**Pds5b, Sister chromatid cohesion protein PDS5 homolog B, Mus musculus [Q4VA53] (entries 1 to 194 of 388)**

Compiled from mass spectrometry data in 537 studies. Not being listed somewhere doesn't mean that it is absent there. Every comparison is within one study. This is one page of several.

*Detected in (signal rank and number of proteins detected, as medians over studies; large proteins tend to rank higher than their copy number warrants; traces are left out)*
- embryo head | #180 of 7400 (1 study)
- spinal cord stem cell cultures | #230 of 4900 (1 study)
- lymph node T cells | #300 of 7000 (1 study)
- ML-1 cells | #300 of 7000 (1 study)
- NSC-34 cells | #330 of 6300 (1 study)
- spinal cord neural stem cells | #320 of 5400 (1 study)
- forebrain | #380 of 7600 (1 study)
- spleen B cells | #360 of 5900 (2 studies, 350 to 360)
- B16-F10 cells | #420 of 7400 (1 study)
- LLC cells | #410 of 5500 (1 study)
- N9 microglia | #440 of 6300 (1 study)
- MH22a cells | #450 of 6300 (1 study)
- B cells | #460 of 6000 (3 studies, 340 to 480)
- Th2 cells | #500 of 7200 (2 studies, 430 to 570)
- fibroblasts | #480 of 6400 (2 studies, 430 to 530)
- liver sinusoidal endothelial cells | #510 of 6500 (1 study)
- bone marrow pro/pre-B cells | #460 of 4200 (1 study)
- hepatoma cells | #660 of 8600 (1 study)
- activated B cells | #690 of 7800 (2 studies, 520 to 850)
- alveolar type 2 cells | #490 of 3700 (1 study)
- KP-1 cells | #480 of 3600 (1 study)
- spermatocytes | #680 of 7000 (1 study)
- glomerular endothelial cells | #520 of 4000 (1 study)
- T cells | #590 of 5100 (4 studies, 240 to 1400)
- spermatogonia | #650 of 5900 (2 studies, 480 to 820)
- mIMCD-3 cells | #610 of 4700 (1 study)
- anterior presomitic mesoderm | #780 of 7500 (1 study)
- preMegE bone marrow progenitors | #590 of 4200 (1 study)
- naive CD8+ T cells | #650 of 4700 (2 studies, 500 to 800)
- somites | #840 of 7500 (1 study)
- B16 cells | #720 of 5600 (1 study)
- bone marrow inflammatory monocytes | #800 of 6700 (1 study)
- Pfa1 cells | #640 of 4100 (1 study)
- blood progenitor cells | #940 of 8300 (1 study)
- liver endothelial cells | #670 of 4100 (1 study)
- lineage-negative bone marrow cells | #670 of 4000 (1 study)
- colon epithelium (Mus musculus with Citrobacter rodentium) | #840 of 6300 (1 study)
- immortalized macrophages | #750 of 4900 (1 study)
- posterior presomitic mesoderm | #920 of 7400 (1 study)
- hepatocytes | #870 of 6600 (3 studies, 830 to 2800)
- cortical astrocytes | #880 of 6500 (1 study)
- mast cells | #890 of 6600 (1 study)
- glomeruli | #1100 of 9700 (1 study)
- MutuDC cells | #890 of 6400 (1 study)
- cytotoxic T cells | #900 of 6600 (5 studies, 650 to 1200)
- Hepa 1-6 cells | #980 of 7800 (1 study)
- preCFU-E bone marrow progenitors | #750 of 4400 (1 study)
- mesangial cells | #670 of 3500 (1 study)
- cortical thymic epithelial cells | #640 of 2900 (1 study)
- CD4+ T cells | #940 of 6100 (9 studies, middle half 750 to 1400)
- 3T3-L1 adipocytes | #670 of 3000 (1 study)
- dorsal root ganglion macrophages | #530 of 1900 (1 study)
- AML cells | #930 of 5600 (1 study)
- lung fibroblasts | #1100 of 7100 (1 study)
- blood myeloid cells | #980 of 6000 (1 study)
- lung adenocarcinoma cells | #940 of 5500 (1 study)
- LM3 cells | #970 of 5800 (1 study)
- neural stem cells | #770 of 3600 (4 studies, 470 to 1400)
- E0771 cells | #1000 of 6000 (1 study)
- Pfa1 embryonic fibroblasts | #560 of 1900 (1 study)
- cortical neurons (Mus musculus with West Nile virus) | #920 of 4800 (1 study)
- neural retina | #1100 of 6200 (2 studies, 510 to 1600)
- bone marrow monocytes | #870 of 4100 (1 study)
- KPK cells | #830 of 3700 (1 study)
- cancer-associated fibroblasts | #1000 of 5500 (1 study)
- muscle stem cells | #1100 of 5900 (2 studies, 870 to 1300)
- dendritic cells | #330 of 560 (1 study)
- tail tendon | #680 of 2300 (1 study)
- muscle satellite cells | #740 of 2700 (1 study)
- lung tumor | #1000 of 5000 (2 studies, 360 to 1700)
- Th17 cells | #970 of 4600 (2 studies, 270 to 1700)
- fetal liver HSPCs | #900 of 3800 (1 study)
- leukemia stem cells | #1200 of 6100 (2 studies, 940 to 1400)
- Neuro-2a cells | #1200 of 6900 (3 studies, 940 to 1700)
- neural progenitor cells | #1000 of 4600 (2 studies, 820 to 1200)
- diaphragm | #1200 of 6100 (1 study)
- NIH-3T3 cells | #1100 of 4900 (7 studies, 560 to 1200)
- head | #1200 of 5800 (1 study)
- marginal zone B cells | #1100 of 4900 (1 study)
- splenic marginal zone B cells | #1100 of 4900 (1 study)
- Ba/F3 cells | #1100 of 4900 (3 studies, 830 to 1400)
- thymus | #1400 of 7900 (2 studies, 1200 to 1600)
- inhibitory forebrain neurons | #960 of 3800 (1 study)
- colon epithelial cells | #1100 of 4700 (5 studies, 790 to 1800)
- cortical neurons | #1200 of 5800 (6 studies, 800 to 2700)
- skin fibroblasts | #1200 of 5400 (1 study)
- neocortex | #1200 of 5100 (1 study)
- retinal progenitor cells | #1100 of 4700 (1 study)
- T-cell blasts | #1000 of 4100 (1 study)
- gastruloids | #1100 of 5000 (1 study)
- blood basophils | #1000 of 3700 (1 study)
- activated CD4+ T cells | #1100 of 4600 (2 studies)
- Hoxb8 progenitor cells | #1200 of 4800 (1 study)
- CD8+ T cells | #1400 of 6600 (13 studies, middle half 800 to 1700)
- dentate gyrus granule cell layer | #1100 of 3700 (1 study)
- lung neutrophils | #1100 of 4000 (2 studies, 980 to 1200)
- MEF cells | #1300 of 5100 (1 study)
- naive CD4+ T cells | #1100 of 3500 (4 studies, 360 to 2200)
- ovary | #1500 of 6900 (2 studies, 910 to 2100)
- glomerulus | #1300 of 5100 (4 studies, 1100 to 4300)
- spinal cord macrophages | #1700 of 8400 (1 study)
- embryonic fibroblasts | #1400 of 5500 (23 studies, middle half 860 to 2100)
- peritoneal mast cells | #1300 of 4700 (1 study)
- pre-B cells | #1000 of 3100 (1 study)
- AML12 cells | #1200 of 4100 (3 studies, 940 to 1600)
- spleen | #1500 of 6600 (11 studies, middle half 1200 to 2100)
- CLU177 cells | #1200 of 4100 (1 study)
- preosteoclasts | #1400 of 5600 (1 study)
- retina | #1300 of 4400 (13 studies, middle half 810 to 1400)
- hematopoietic progenitor cells | #1600 of 6600 (1 study)
- IMG microglial cells | #1700 of 7700 (2 studies, 1300 to 2100)
- pluripotent stem cells | #1600 of 7000 (1 study)
- embryonic stem cells | #1400 of 5000 (24 studies, middle half 970 to 1800)
- bone marrow | #1500 of 6200 (3 studies, 900 to 1800)
- forepaw | #1200 of 3500 (1 study)
- embryonic cerebral cortex | #1500 of 6200 (2 studies, 1400 to 1700)
- primary myoblasts | #1400 of 5000 (2 studies, 1100 to 1700)
- Hoxb8-derived neutrophils | #1200 of 3900 (1 study)
- thalamus | #1800 of 8800 (1 study)
- microglia | #1500 of 6000 (9 studies, middle half 1300 to 1800)
- CT26 cells | #910 of 2100 (1 study)
- γδT17 cells | #1600 of 6100 (1 study)
- peritoneal exudate cells | #1400 of 4700 (1 study)
- Y1 cells | #1200 of 3400 (1 study)
- lung tumor-derived cells | #870 of 1800 (1 study)
- natural killer cells | #1400 of 4600 (2 studies, 620 to 2200)
- forebrain excitatory neurons | #1400 of 4700 (1 study)
- bone marrow neutrophils | #1300 of 4000 (3 studies, 810 to 1600)
- splenic CD4+ T cells | #870 of 1700 (1 study)
- podocytes | #1600 of 5500 (2 studies, 1000 to 2100)
- cortical cultures (Mus musculus with Human alphaherpesvirus 1) | #1400 of 4100 (1 study)
- cortical cultures | #1400 of 4200 (1 study)
- kidney glomerulus | #2000 of 8800 (1 study)
- lung | #1600 of 5700 (16 studies, middle half 1200 to 2100)
- round spermatids | #1700 of 6100 (2 studies, 1600 to 1900)
- back skin | #1400 of 3600 (1 study)
- brain endothelial cells | #1400 of 3700 (6 studies, 600 to 2000)
- BMA3.1A7 cells | #1700 of 5500 (1 study)
- kidney | #1800 of 5800 (20 studies, middle half 1500 to 2800)
- heart | #1600 of 4800 (11 studies, middle half 1500 to 2200)
- cerebellum | #1800 of 5700 (8 studies, middle half 1600 to 2300)
- immortalized bone marrow-derived macrophages | #1800 of 5100 (3 studies, 390 to 2000)
- primary neurons | #2400 of 9200 (1 study)
- cortical GFP-negative cells | #1600 of 3900 (2 studies, 1500 to 1600)
- gastric epithelial cells | #1600 of 4400 (1 study)
- oocytes | #1100 of 2000 (1 study)
- pancreatic cancer cells | #2100 of 7100 (1 study)
- neuroblastoma tumor | #2300 of 8200 (2 studies, 1300 to 3300)
- gonadal white adipocytes | #2300 of 7600 (1 study)
- skeletal muscle | #2100 of 6500 (3 studies, 1600 to 2600)
- small cell lung cancer cells | #2000 of 5700 (1 study)
- circle of Willis | #1700 of 4000 (1 study)
- MPC3 cells | #1300 of 2500 (1 study)
- synovial fluid cells | #1500 of 3100 (1 study)
- embryo | #2000 of 5400 (2 studies, 1400 to 2500)
- cerebral microvessels | #1300 of 2300 (1 study)
- pancreatic epithelial cells | #2000 of 5400 (1 study)
- pancreatic islets | #2100 of 5900 (5 studies, 1600 to 3000)
- J774A.1 cells | #2100 of 5900 (1 study)
- colon (Mus musculus with Citrobacter rodentium) | #1900 of 4700 (1 study)
- MIN6 cells | #2100 of 5600 (2 studies, 970 to 3200)
- visceral adipose tissue | #2600 of 8700 (1 study)
- subcutaneous adipose tissue | #2600 of 8700 (1 study)
- heart left ventricle | #1900 of 4600 (4 studies, 1500 to 2800)
- bone marrow-derived macrophages | #2300 of 6300 (6 studies, 610 to 3600)
- midbrain | #2000 of 5100 (1 study)
- BV-2 cells | #2300 of 6100 (4 studies, 730 to 3000)
- cardiac outflow tract | #2300 of 6200 (1 study)
- nucleus pulposus | #1900 of 4300 (1 study)
- alveolar macrophages | #1900 of 4000 (1 study)
- pelvis | #2300 of 6100 (1 study)
- bEnd.3 cells | #2200 of 5300 (2 studies, 1500 to 2900)
- RAW264.7 cells | #2200 of 5300 (3 studies, 1500 to 3000)
- forearm bone | #2400 of 6400 (1 study)
- calvaria | #2000 of 4600 (1 study)
- brain | #2300 of 6000 (25 studies, middle half 1600 to 3300)
- colon | #2600 of 7500 (5 studies, 1600 to 2800)
- aorta | #2100 of 4600 (2 studies, 1600 to 2600)
- liver | #2200 of 5400 (55 studies, middle half 1400 to 3100)
- Paneth cells (Mus musculus with Salmonella enterica) | #2100 of 4600 (1 study)
- CGR8 cells | #2400 of 6000 (1 study)
- iKras PDAC cells | #2200 of 5100 (1 study)
- peritoneal macrophages | #2600 of 6800 (1 study)
- ileum | #2500 of 6100 (1 study)
- adipose tissue | #2500 of 6500 (1 study)
- superior mesenteric artery | #1600 of 2400 (1 study)
- muscle | #1900 of 3500 (2 studies, 1700 to 2100)
- lens | #1800 of 3100 (2 studies)
- subcutaneous white adipose tissue | #2700 of 7100 (2 studies, 2300 to 3100)
- cerebral cortex | #2600 of 6700 (6 studies, 750 to 4600)
- lymph node fibroblastic reticular cells | #1700 of 2800 (1 study)
- stomach | #2800 of 7700 (3 studies, 1500 to 4900)
- proximal colon | #2500 of 5900 (1 study)
- femur | #2600 of 6200 (1 study)